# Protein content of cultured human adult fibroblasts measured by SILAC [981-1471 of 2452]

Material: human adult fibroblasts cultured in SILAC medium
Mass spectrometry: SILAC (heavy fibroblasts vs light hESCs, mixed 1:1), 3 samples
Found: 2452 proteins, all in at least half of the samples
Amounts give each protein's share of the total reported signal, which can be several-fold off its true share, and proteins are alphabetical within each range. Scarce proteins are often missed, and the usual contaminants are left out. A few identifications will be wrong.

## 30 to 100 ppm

| Gene | Description |
| --- | --- |
| ABCF2 | ATP-binding cassette sub-family F member 2 |
| ACOT13 | Acyl-coenzyme A thioesterase 13 |
| ACOT7 | Cytosolic acyl coenzyme A thioester hydrolase |
| ADD1 | Alpha-adducin |
| ADD3 | Gamma-adducin |
| ADGRE5 | Adhesion G protein-coupled receptor E5 |
| ADSS2 | Adenylosuccinate synthetase isozyme 2 |
| AGK | Acylglycerol kinase, mitochondrial |
| AKAP12 | A-kinase anchor protein 12 |
| ALDH1L2 | Mitochondrial 10-formyltetrahydrofolate dehydrogenase |
| ALDH2 | Aldehyde dehydrogenase, mitochondrial |
| ALG2 | Alpha-1,3/1,6-mannosyltransferase ALG2 |
| ANO6 | Anoctamin-6 |
| ANP32A | Acidic leucine-rich nuclear phosphoprotein 32 family member A |
| ANXA3 | Annexin A3 |
| AP1G1 | AP-1 complex subunit gamma-1 |
| AP1M1 | AP-1 complex subunit mu-1 |
| AP3M1 | AP-3 complex subunit mu-1 |
| APPL2 | DCC-interacting protein 13-beta |
| ARF5 | ADP-ribosylation factor 5 |
| ARHGEF2 | Rho guanine nucleotide exchange factor 2 |
| ARPC3 | Actin-related protein 2/3 complex subunit 3 |
| ARPC4 | Actin-related protein 2/3 complex subunit 4 |
| ARPC5L | Actin-related protein 2/3 complex subunit 5-like protein |
| ARSB | Arylsulfatase B |
| ASNS | Asparagine synthetase [glutamine-hydrolyzing] |
| ATP13A1 | Endoplasmic reticulum transmembrane helix translocase |
| ATP1B1 | Sodium/potassium-transporting ATPase subunit beta-1 |
| ATP6V1B2 | V-type proton ATPase subunit B, brain isoform |
| B4DE59 | cDNA FLJ60424, highly similar to Junction plakoglobin |
| BASP1 | Brain acid soluble protein 1 |
| CAD | Multifunctional protein CAD |
| CARS1 | Cysteine--tRNA ligase, cytoplasmic |
| CAT | Catalase |
| CAV2 | Caveolin-2 |
| CBR1 | Carbonyl reductase [NADPH] 1 |
| CCAR1 | Cell division cycle and apoptosis regulator protein 1 |
| CCAR2 | Cell cycle and apoptosis regulator protein 2 |
| CCN2 | CCN family member 2 |
| CD151 | CD151 antigen |
| CDC5L | Cell division cycle 5-like protein |
| CEBPZ | CCAAT/enhancer-binding protein zeta |
| CEMIP | Cell migration-inducing and hyaluronan-binding protein |
| CERS2 | Ceramide synthase 2 |
| CHERP | Calcium homeostasis endoplasmic reticulum protein |
| CIRBP | Cold-inducible RNA-binding protein |
| CKB | Creatine kinase B-type |
| CLINT1 | Clathrin interactor 1 |
| CNDP2 | Cytosolic non-specific dipeptidase |
| COL5A1 | Collagen alpha-1(V) chain |
| COLGALT1 | Procollagen galactosyltransferase 1 |
| COPS4 | COP9 signalosome complex subunit 4 |
| COPS6 | COP9 signalosome complex subunit 6 |
| COX1 | Cytochrome c oxidase subunit 1 |
| COX5B | Cytochrome c oxidase subunit 5B, mitochondrial |
| COX6C | Cytochrome c oxidase subunit 6C |
| COX7A2 | Cytochrome c oxidase subunit 7A2, mitochondrial |
| CPSF6 | Cleavage and polyadenylation specificity factor subunit 6 |
| CRAT | Carnitine O-acetyltransferase |
| CRYAB | Alpha-crystallin B chain |
| CSNK2A1/CSNK2A3 | Casein kinase II subunit alpha |
| CSNK2A2 | Casein kinase II subunit alpha' |
| CSRP2 | Cysteine and glycine-rich protein 2 |
| CTBP1 | C-terminal-binding protein 1 |
| CTBP2 | C-terminal-binding protein 2 |
| CUL4A | Cullin-4A |
| CYC1 | Cytochrome c1, heme protein, mitochondrial |
| DAG1 | Dystroglycan 1 |
| DCTN1 | Dynactin subunit 1 |
| DDX18 | ATP-dependent RNA helicase DDX18 |
| DDX19A | ATP-dependent RNA helicase DDX19A |
| DDX23 | Probable ATP-dependent RNA helicase DDX23 |
| DDX39A | ATP-dependent RNA helicase DDX39A |
| DDX42 | ATP-dependent RNA helicase DDX42 |
| DDX46 | Probable ATP-dependent RNA helicase DDX46 |
| DEGS1 | Sphingolipid delta(4)-desaturase DES1 |
| DHCR24 | Delta(24)-sterol reductase |
| DIAPH1 | Protein diaphanous homolog 1 |
| DNAJA1 | DnaJ homolog subfamily A member 1 |
| DNAJA2 | DnaJ homolog subfamily A member 2 |
| DNAJB11 | DnaJ homolog subfamily B member 11 |
| DNAJC13 | DnaJ homolog subfamily C member 13 |
| DNMT1 | DNA (cytosine-5)-methyltransferase 1 |
| DNMT3A | DNA (cytosine-5)-methyltransferase 3A |
| DNMT3B | DNA (cytosine-5)-methyltransferase 3B |
| DPM1 | Dolichol-phosphate mannosyltransferase subunit 1 |
| DST | Dystonin |
| DYNC1I2 | Cytoplasmic dynein 1 intermediate chain 2 |
| DYNC1LI1 | Cytoplasmic dynein 1 light intermediate chain 1 |
| EBNA1BP2 | Probable rRNA-processing protein EBP2 |
| ECE1 | Endothelin-converting enzyme 1 |
| ECI1 | Enoyl-CoA delta isomerase 1, mitochondrial |
| EDC4 | Enhancer of mRNA-decapping protein 4 |
| EHD1 | EH domain-containing protein 1 |
| EHD4 | EH domain-containing protein 4 |
| EIF1AX/EIF1AY | Eukaryotic translation initiation factor 1A, X-chromosomal |
| EIF2AK2 | Interferon-induced, double-stranded RNA-activated protein kinase |
| EIF2S1 | Eukaryotic translation initiation factor 2 subunit 1 |
| EIF2S2 | Eukaryotic translation initiation factor 2 subunit 2 |
| EIF3G | Eukaryotic translation initiation factor 3 subunit G |
| EIF4A2 | Eukaryotic initiation factor 4A-II |
| EIF4B | Eukaryotic translation initiation factor 4B |
| EMC7 | Endoplasmic reticulum membrane protein complex subunit 7 |
| ENPP1 | Ectonucleotide pyrophosphatase/phosphodiesterase family member 1 |
| FABP5 | Fatty acid-binding protein 5 |
| FAHD1 | Oxaloacetate tautomerase FAHD1, mitochondrial |
| FAM120A | Constitutive coactivator of PPAR-gamma-like protein 1 |
| FAM3C | Protein FAM3C |
| FARP1 | FERM, ARHGEF and pleckstrin domain-containing protein 1 |
| FBN1 | Fibrillin-1 |
| FEN1 | Flap endonuclease 1 |
| FGF2 | Fibroblast growth factor 2 |
| FIS1 | Mitochondrial fission 1 protein |
| FKBP2 | Peptidyl-prolyl cis-trans isomerase FKBP2 |
| FKBP8 | Peptidyl-prolyl cis-trans isomerase FKBP8 |
| FLOT2 | Flotillin-2 |
| FNDC3B | Fibronectin type III domain-containing protein 3B |
| FTSJ3 | pre-rRNA 2'-O-ribose RNA methyltransferase FTSJ3 |
| G3BP2 | Ras GTPase-activating protein-binding protein 2 |
| GALNT7 | N-acetylgalactosaminyltransferase 7 |
| GBA1 | Lysosomal acid glucosylceramidase |
| GDI1 | Rab GDP dissociation inhibitor alpha |
| GGH | Gamma-glutamyl hydrolase |
| GLIPR2 | Golgi-associated plant pathogenesis-related protein 1 |
| GLO1 | Lactoylglutathione lyase |
| GLRX3 | Glutaredoxin-3 |
| GNS | N-acetylglucosamine-6-sulfatase |
| GOLGB1 | Golgin subfamily B member 1 |
| GOLPH3 | Golgi phosphoprotein 3 |
| GOT1 | Aspartate aminotransferase, cytoplasmic |
| GPC4 | Glypican-4 |
| GPX1 | Glutathione peroxidase 1 |
| GSTO1 | Glutathione S-transferase omega-1 |
| GTF2I | General transcription factor II-I |
| H1-0 | Histone H1.0 |
| HARS1 | Histidine--tRNA ligase, cytoplasmic |
| HDAC1 | Histone deacetylase 1 |
| HIBADH | 3-hydroxyisobutyrate dehydrogenase, mitochondrial |
| HLA-B | HLA class I histocompatibility antigen, B alpha chain |
| HMOX2 | Heme oxygenase 2 |
| HNRNPH2 | Heterogeneous nuclear ribonucleoprotein H2 |
| IARS2 | Isoleucine--tRNA ligase, mitochondrial |
| IDH3A | Isocitrate dehydrogenase [NAD] subunit alpha, mitochondrial |
| IFI16 | Gamma-interferon-inducible protein 16 |
| IGF2BP3 | Insulin-like growth factor 2 mRNA-binding protein 3 |
| ILVBL | 2-hydroxyacyl-CoA lyase 2 |
| ITM2B | Integral membrane protein 2B |
| KPNA6/KPNA5 | Importin subunit alpha-7 |
| KRAS | GTPase KRas |
| KRT19 | Keratin, type I cytoskeletal 19 |
| L1TD1 | LINE-1 type transposase domain-containing protein 1 |
| LAMTOR1 | Ragulator complex protein LAMTOR1 |
| LAMTOR3 | Ragulator complex protein LAMTOR3 |
| LIMS1 | LIM and senescent cell antigen-like-containing domain protein 1 |
| LPCAT1 | Lysophosphatidylcholine acyltransferase 1 |
| LRPAP1 | Alpha-2-macroglobulin receptor-associated protein |
| LRRFIP1 | Leucine-rich repeat flightless-interacting protein 1 |
| LSM2 | U6 snRNA-associated Sm-like protein LSm2 |
| MAN2A1 | Alpha-mannosidase 2 |
| MCAM | Cell surface glycoprotein MUC18 |
| MCFD2 | Multiple coagulation factor deficiency protein 2 |
| MCTS1 | Malignant T-cell-amplified sequence 1 |
| MCU | Calcium uniporter protein, mitochondrial |
| MDN1 | Midasin |
| MEAK7 | MTOR-associated protein MEAK7 |
| METAP2 | Methionine aminopeptidase 2 |
| MMP14 | Matrix metalloproteinase-14 |
| MOGS | Mannosyl-oligosaccharide glucosidase |
| MOXD1 | DBH-like monooxygenase protein 1 |
| MPDU1 | Mannose-P-dolichol utilization defect 1 protein |
| MPRIP | Myosin phosphatase Rho-interacting protein |
| MRPL12 | Large ribosomal subunit protein bL12m |
| MRPL37 | Large ribosomal subunit protein mL37 |
| MSH6 | DNA mismatch repair protein Msh6 |
| MTCH1 | Mitochondrial carrier homolog 1 |
| MTHFD2 | Bifunctional methylenetetrahydrofolate dehydrogenase/cyclohydrolase, mitochondrial |
| MTPN | Myotrophin |
| MTX1 | Metaxin-1 |
| MYADM | Myeloid-associated differentiation marker |
| MYLK | Myosin light chain kinase, smooth muscle |
| MYO1B | Unconventional myosin-Ib |
| NAA15 | N-alpha-acetyltransferase 15, NatA auxiliary subunit |
| NAGK | N-acetyl-D-glucosamine kinase |
| NAMPT | Nicotinamide phosphoribosyltransferase |
| NANS | N-acetylneuraminate-9-phosphate synthase |
| NAT10 | RNA cytidine acetyltransferase |
| NDUFA4 | Cytochrome c oxidase subunit NDUFA4 |
| NDUFA8 | NADH dehydrogenase [ubiquinone] 1 alpha subcomplex subunit 8 |
| NDUFB9 | NADH dehydrogenase [ubiquinone] 1 beta subcomplex subunit 9 |
| NDUFS3 | NADH dehydrogenase [ubiquinone] iron-sulfur protein 3, mitochondrial |
| NEK7 | Serine/threonine-protein kinase Nek7 |
| NIFK | MKI67 FHA domain-interacting nucleolar phosphoprotein |
| NIPSNAP1 | Protein NipSnap homolog 1 |
| NIPSNAP3A | Protein NipSnap homolog 3A |
| NLN | Neurolysin, mitochondrial |
| NPC1 | NPC intracellular cholesterol transporter 1 |
| NPLOC4 | Nuclear protein localization protein 4 homolog |
| NRBP1 | Nuclear receptor-binding protein |
| NUCB2 | Nucleobindin-2 |
| NUDC | Nuclear migration protein nudC |
| NUP133 | Nuclear pore complex protein Nup133 |
| NUP160 | Nuclear pore complex protein Nup160 |
| NUP85 | Nuclear pore complex protein Nup85 |
| OCIAD1 | OCIA domain-containing protein 1 |
| OGA | Protein O-GlcNAcase |
| OLA1 | Obg-like ATPase 1 |
| OPA1 | Dynamin-like GTPase OPA1, mitochondrial |
| OXCT1 | Succinyl-CoA:3-ketoacid coenzyme A transferase 1, mitochondrial |
| P3H3 | Prolyl 3-hydroxylase 3 |
| PALLD | Palladin |
| PARVA | Alpha-parvin |
| PDCD11 | Protein RRP5 homolog |
| PDS5B | Sister chromatid cohesion protein PDS5 homolog B |
| PEA15 | Astrocytic phosphoprotein PEA-15 |
| PGM1 | Phosphoglucomutase-1 |
| PITPNB | Phosphatidylinositol transfer protein beta isoform |
| PLIN2 | Perilipin-2 |
| PLRG1 | Pleiotropic regulator 1 |
| PNN | Pinin |
| PNP | Purine nucleoside phosphorylase |
| POFUT1 | GDP-fucose protein O-fucosyltransferase 1 |
| POGLUT3 | Protein O-glucosyltransferase 3 |
| PPFIBP1 | Liprin-beta-1 |
| PPP1CB | Serine/threonine-protein phosphatase PP1-beta catalytic subunit |
| PPP1CC | Serine/threonine-protein phosphatase PP1-gamma catalytic subunit |
| PPP2R2A | Serine/threonine-protein phosphatase 2A 55 kDa regulatory subunit B alpha isoform |
| PPP2R5D | Serine/threonine-protein phosphatase 2A 56 kDa regulatory subunit delta isoform |
| PRDX2 | Peroxiredoxin-2 |
| PRKACA/PRKACB | cAMP-dependent protein kinase catalytic subunit alpha |
| PRKAR2A | cAMP-dependent protein kinase type II-alpha regulatory subunit |
| PRMT5 | Protein arginine N-methyltransferase 5 |
| PRPF4 | U4/U6 small nuclear ribonucleoprotein Prp4 |
| PRPF40A | Pre-mRNA-processing factor 40 homolog A |
| PRPF6 | Pre-mRNA-processing factor 6 |
| PRRC1 | Protein PRRC1 |
| PSMB2 | Proteasome subunit beta type-2 |
| PSMB4 | Proteasome subunit beta type-4 |
| PSMB5 | Proteasome subunit beta type-5 |
| PSMB6 | Proteasome subunit beta type-6 |
| PSMB7 | Proteasome subunit beta type-7 |
| PSMC1 | 26S proteasome regulatory subunit 4 |
| PSMD7 | 26S proteasome non-ATPase regulatory subunit 7 |
| PSME1 | Proteasome activator complex subunit 1 |
| PSME2 | Proteasome activator complex subunit 2 |
| PSME3 | Proteasome activator complex subunit 3 |
| PTPN1 | Tyrosine-protein phosphatase non-receptor type 1 |
| PUM3 | Pumilio homolog 3 |
| PURA | Transcriptional activator protein Pur-alpha |
| PXDN | Peroxidasin homolog |
| RAB23 | Ras-related protein Rab-23 |
| RAB5A | Ras-related protein Rab-5A |
| RAB5B | Ras-related protein Rab-5B |
| RAD23B | UV excision repair protein RAD23 homolog B |
| RBM25 | RNA-binding protein 25 |
| RBX1 | E3 ubiquitin-protein ligase RBX1 |
| RCC1 | Regulator of chromosome condensation |
| RECK | Reversion-inducing cysteine-rich protein with Kazal motifs |
| RHOT2 | Mitochondrial Rho GTPase 2 |
| RPA1 | Replication protein A 70 kDa DNA-binding subunit |
| RPL26/RPL26L1 | Large ribosomal subunit protein uL24 |
| RPL29 | Large ribosomal subunit protein eL29 |
| RPS4Y1 | Small ribosomal subunit protein eS4, Y isoform 1 |
| RRM1 | Ribonucleoside-diphosphate reductase large subunit |
| RRP12 | RRP12-like protein |
| RTN3 | Reticulon-3 |
| SAMM50 | Sorting and assembly machinery component 50 homolog |
| SARNP | SAP domain-containing ribonucleoprotein |
| SART3 | Spliceosome associated factor 3, U4/U6 recycling protein |
| SCAMP1 | Secretory carrier-associated membrane protein 1 |
| SCD | Stearoyl-CoA desaturase |
| SCYL1 | N-terminal kinase-like protein |
| SDCBP | Syntenin-1 |
| SDF2 | Stromal cell-derived factor 2 |
| SDHA | Succinate dehydrogenase [ubiquinone] flavoprotein subunit, mitochondrial |
| SDHC | Succinate dehydrogenase cytochrome b560 subunit, mitochondrial |
| SEC24C | Protein transport protein Sec24C |
| SEC61B | Protein transport protein Sec61 subunit beta |
| SEMA7A | Semaphorin-7A |
| SERPINB6 | Serpin B6 |
| SERPINB9 | Serpin B9 |
| SF1 | Splicing factor 1 |
| SF3A2 | Splicing factor 3A subunit 2 |
| SF3B4 | Splicing factor 3B subunit 4 |
| SF3B6 | Splicing factor 3B subunit 6 |
| SGCD | Delta-sarcoglycan |
| SGPL1 | Sphingosine-1-phosphate lyase 1 |
| SH3BP4 | SH3 domain-binding protein 4 |
| SKP1 | S-phase kinase-associated protein 1 |
| SLC16A3 | Monocarboxylate transporter 4 |
| SLC25A13 | Electrogenic aspartate/glutamate antiporter SLC25A13, mitochondrial |
| SLC35B2 | Adenosine 3'-phospho 5'-phosphosulfate transporter 1 |
| SLC44A2 | Choline transporter-like protein 2 |
| SLC4A7 | Sodium bicarbonate cotransporter 3 |
| SLC7A5 | Large neutral amino acids transporter small subunit 1 |
| SLIRP | SRA stem-loop-interacting RNA-binding protein, mitochondrial |
| SMARCC1 | SWI/SNF complex subunit SMARCC1 |
| SMARCC2 | SWI/SNF complex subunit SMARCC2 |
| SMC2 | Structural maintenance of chromosomes protein 2 |
| SMC3 | Structural maintenance of chromosomes protein 3 |
| SMS | Spermine synthase |
| SMU1 | WD40 repeat-containing protein SMU1 |
| SNRPE | Small nuclear ribonucleoprotein E |
| SNU13 | NHP2-like protein 1 |
| SNX6 | Sorting nexin-6 |
| SOAT1 | Sterol O-acyltransferase 1 |
| SON | Protein SON |
| SPARC | SPARC |
| SPATS2L | SPATS2-like protein |
| SPCS2 | Signal peptidase complex subunit 2 |
| SPPL2A | Signal peptide peptidase-like 2A |
| SQOR | Sulfide:quinone oxidoreductase, mitochondrial |
| SRPK1 | SRSF protein kinase 1 |
| SRRM2 | Serine/arginine repetitive matrix protein 2 |
| SRRT | Serrate RNA effector molecule homolog |
| SRSF2 | Serine/arginine-rich splicing factor 2 |
| SRSF3 | Serine/arginine-rich splicing factor 3 |
| SRSF5 | Serine/arginine-rich splicing factor 5 |
| SSBP1 | Single-stranded DNA-binding protein, mitochondrial |
| ST13/ST13P4 | Hsc70-interacting protein |
| STAT1 | Signal transducer and activator of transcription 1-alpha/beta |
| STAU1 | Double-stranded RNA-binding protein Staufen homolog 1 |
| STMN1 | Stathmin |
| STOML2 | Stomatin-like protein 2, mitochondrial |
| STX12 | Syntaxin-12 |
| SUCLG2 | Succinate--CoA ligase [GDP-forming] subunit beta, mitochondrial |
| SUPT6H | Transcription elongation factor SPT6 |
| SYPL1 | Synaptophysin-like protein 1 |
| TBL2 | Transducin beta-like protein 2 |
| TBL3 | Transducin beta-like protein 3 |
| TBRG4 | FAST kinase domain-containing protein 4 |
| TGFB1I1 | Transforming growth factor beta-1-induced transcript 1 protein |
| TIMM44 | Mitochondrial import inner membrane translocase subunit TIM44 |
| TIMM50 | Mitochondrial import inner membrane translocase subunit TIM50 |
| TIMP1 | Metalloproteinase inhibitor 1 |
| TM9SF4 | Transmembrane 9 superfamily member 4 |
| TMEM33 | Transmembrane protein 33 |
| TMTC3 | Protein O-mannosyl-transferase TMTC3 |
| TOMM20 | Mitochondrial import receptor subunit TOM20 homolog |
| TOR1AIP1 | Torsin-1A-interacting protein 1 |
| TP53BP1 | TP53-binding protein 1 |
| TRA2B | Transformer-2 protein homolog beta |
| TRIM25 | E3 ubiquitin/ISG15 ligase TRIM25 |
| TRIO | Triple functional domain protein |
| TWF1 | Twinfilin-1 |
| TWF2 | Twinfilin-2 |
| TXNL1 | Thioredoxin-like protein 1 |
| U2SURP | U2 snRNP-associated SURP motif-containing protein |
| UAP1 | UDP-N-acetylhexosamine pyrophosphorylase |
| UBA2 | SUMO-activating enzyme subunit 2 |
| UBE2I | SUMO-conjugating enzyme UBC9 |
| UBR4 | E3 ubiquitin-protein ligase UBR4 |
| UFL1 | E3 UFM1-protein ligase 1 |
| UQCR10 | Cytochrome b-c1 complex subunit 9 |
| UQCRB | Cytochrome b-c1 complex subunit 7 |
| USP10 | Ubiquitin carboxyl-terminal hydrolase 10 |
| USP7 | Ubiquitin carboxyl-terminal hydrolase 7 |
| VASP | Vasodilator-stimulated phosphoprotein |
| WDFY1 | WD repeat and FYVE domain-containing protein 1 |
| WDR3 | WD repeat-containing protein 3 |
| XPOT | Exportin-T |
| YBX3 | Y-box-binding protein 3 |
| YES1 | Tyrosine-protein kinase Yes |
| YTHDF2 | YTH domain-containing family protein 2 |
| ZC3HAV1 | Zinc finger CCCH-type antiviral protein 1 |
| ZNF326 | DBIRD complex subunit ZNF326 |
| ZW10 | Centromere/kinetochore protein zw10 homolog |

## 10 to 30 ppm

| Gene name | Name |
| --- | --- |
| ADAM9 | Disintegrin and metalloproteinase domain-containing protein 9 |
| ADRM1 | Proteasomal ubiquitin receptor ADRM1 |
| AFAP1 | Actin filament-associated protein 1 |
| AHCYL1 | S-adenosylhomocysteine hydrolase-like protein 1 |
| AIMP2 | Aminoacyl tRNA synthase complex-interacting multifunctional protein 2 |
| AKR1C1/AKR1C2 | Aldo-keto reductase family 1 member C1 |
| ANKFY1 | Rabankyrin-5 |
| APP | Amyloid-beta precursor protein |
| ARFGAP1 | ADP-ribosylation factor GTPase-activating protein 1 |
| ARL6IP5 | PRA1 family protein 3 |
| ARL8B | ADP-ribosylation factor-like protein 8B |
| ATP5MK | ATP synthase F(0) complex subunit k, mitochondrial |
| CAPG | Macrophage-capping protein |
| CCN1 | CCN family member 1 |
| CDK1 | Cyclin-dependent kinase 1 |
| CDK5RAP3 | CDK5 regulatory subunit-associated protein 3 |
| CHCHD3 | MICOS complex subunit MIC19 |
| CHORDC1 | Cysteine and histidine-rich domain-containing protein 1 |
| CLPTM1L | Lipid scramblase CLPTM1L |
| CNBP | CCHC-type zinc finger nucleic acid binding protein |
| CNIH1 | Protein cornichon homolog 1 |
| CPD | Carboxypeptidase D |
| CPQ | Carboxypeptidase Q |
| CPSF7 | Cleavage and polyadenylation specificity factor subunit 7 |
| CSPG4 | Chondroitin sulfate proteoglycan 4 |
| CSTB | Cystatin-B |
| CSTF3 | Cleavage stimulation factor subunit 3 |
| CTSC | Dipeptidyl peptidase 1 |
| DBI | Acyl-CoA-binding protein |
| DDRGK1 | DDRGK domain-containing protein 1 |
| DDX3Y | ATP-dependent RNA helicase DDX3Y |
| DIS3 | Exosome complex exonuclease RRP44 |
| DNAJC11 | DnaJ homolog subfamily C member 11 |
| DNAJC8 | DnaJ homolog subfamily C member 8 |
| DNM1L | Dynamin-1-like protein |
| DOCK7 | Dedicator of cytokinesis protein 7 |
| DYNLL2 | Dynein light chain 2, cytoplasmic |
| EIF1 | Eukaryotic translation initiation factor 1 |
| EIF4E | Eukaryotic translation initiation factor 4E |
| ELOC | Elongin-C |
| EMG1 | Ribosomal RNA small subunit methyltransferase NEP1 |
| ENDOD1 | Endonuclease domain-containing 1 protein |
| EPS8 | Epidermal growth factor receptor kinase substrate 8 |
| ERBIN | Erbin |
| FADS2 | Acyl-CoA 6-desaturase |
| FAM98B | Protein FAM98B |
| FAR1 | Fatty acyl-CoA reductase 1 |
| FLOT1 | Flotillin-1 |
| FSTL1 | Follistatin-related protein 1 |
| GATD3 | Glutamine amidotransferase-like class 1 domain-containing protein 3, mitochondrial |
| GOLGA2 | Golgin subfamily A member 2 |
| GOSR1 | Golgi SNAP receptor complex member 1 |
| GSPT1/GSPT2 | Eukaryotic peptide chain release factor GTP-binding subunit ERF3A |
| HDGFL2 | Hepatoma-derived growth factor-related protein 2 |
| HEATR1 | HEAT repeat-containing protein 1 |
| HIGD1A | HIG1 domain family member 1A, mitochondrial |
| HNRNPLL | Heterogeneous nuclear ribonucleoprotein L-like |
| HSPA13 | Heat shock 70 kDa protein 13 |
| ITGA2 | Integrin alpha-2 |
| ITGA3 | Integrin alpha-3 |
| KPNA1 | Importin subunit alpha-5 |
| LAMP2 | Lysosome-associated membrane glycoprotein 2 |
| LAP3 | Cytosol aminopeptidase |
| LBR | Delta(14)-sterol reductase LBR |
| LGALS3 | Galectin-3 |
| LNPEP | Leucyl-cystinyl aminopeptidase |
| MAT2A | S-adenosylmethionine synthase isoform type-2 |
| MAVS | Mitochondrial antiviral-signaling protein |
| METAP1 | Methionine aminopeptidase 1 |
| MSMO1 | Methylsterol monooxygenase 1 |
| NDUFA5 | NADH dehydrogenase [ubiquinone] 1 alpha subcomplex subunit 5 |
| NDUFB11 | NADH dehydrogenase [ubiquinone] 1 beta subcomplex subunit 11, mitochondrial |
| NDUFV2 | NADH dehydrogenase [ubiquinone] flavoprotein 2, mitochondrial |
| NHERF2 | Na(+)/H(+) exchange regulatory cofactor NHE-RF2 |
| NOC3L | Nucleolar complex protein 3 homolog |
| NUP50 | Nuclear pore complex protein Nup50 |
| OSBPL3 | Oxysterol-binding protein-related protein 3 |
| PAK1 | Serine/threonine-protein kinase PAK 1 |
| PAPSS1 | Bifunctional 3'-phosphoadenosine 5'-phosphosulfate synthase 1 |
| PCMT1 | Protein-L-isoaspartate(D-aspartate) O-methyltransferase |
| PDCD10 | Programmed cell death protein 10 |
| PDIA5 | Protein disulfide-isomerase A5 |
| PDLIM4 | PDZ and LIM domain protein 4 |
| PGM2 | Phosphopentomutase |
| PIGS | GPI-anchor transamidase component PIGS |
| PLAA | Phospholipase A-2-activating protein |
| PLAUR | Urokinase plasminogen activator surface receptor |
| PLBD2 | Putative phospholipase B-like 2 |
| PLXNA4 | Plexin-A4 |
| PMPCA | Mitochondrial-processing peptidase subunit alpha |
| PPM1G | Protein phosphatase 1G |
| PPP6C | Serine/threonine-protein phosphatase 6 catalytic subunit |
| PREP | Prolyl endopeptidase |
| PTGIS | Prostacyclin synthase |
| PXN | Paxillin |
| RAE1 | mRNA export factor RAE1 |
| RALB | Ras-related protein Ral-B |
| RBM14 | RNA-binding protein 14 |
| REXO2 | Oligoribonuclease, mitochondrial |
| RHEB | GTP-binding protein Rheb |
| RPL7L1 | Ribosomal protein uL30-like |
| RRAGC | Ras-related GTP-binding protein C |
| SEC24B | Protein transport protein Sec24B |
| SELENOI | Ethanolaminephosphotransferase 1 |
| SLC1A4 | Neutral amino acid transporter A |
| SLC25A4 | ADP/ATP translocase 1 |
| SLC2A1 | Solute carrier family 2, facilitated glucose transporter member 1 |
| SLC8A1 | Sodium/calcium exchanger 1 |
| SMC4 | Structural maintenance of chromosomes protein 4 |
| SMPD4 | Sphingomyelin phosphodiesterase 4 |
| SPAG9 | C-Jun-amino-terminal kinase-interacting protein 4 |
| SRSF9 | Serine/arginine-rich splicing factor 9 |
| STAT3 | Signal transducer and activator of transcription 3 |
| SWAP70 | Switch-associated protein 70 |
| TBCA | Tubulin-specific chaperone A |
| TEAD1 | Transcriptional enhancer factor TEF-1 |
| TMEM87A | Transmembrane protein 87A |
| TRIP13 | Pachytene checkpoint protein 2 homolog |
| UBQLN1 | Ubiquilin-1 |
| USP39 | Ubiquitin carboxyl-terminal hydrolase 39 |
| USP9X | Ubiquitin carboxyl-terminal hydrolase 9X |
| UTP20 | Small subunit processome component 20 homolog |
| WASF2 | Actin-binding protein WASF2 |
| WDR12 | Ribosome biogenesis protein WDR12 |
| WFS1 | Wolframin |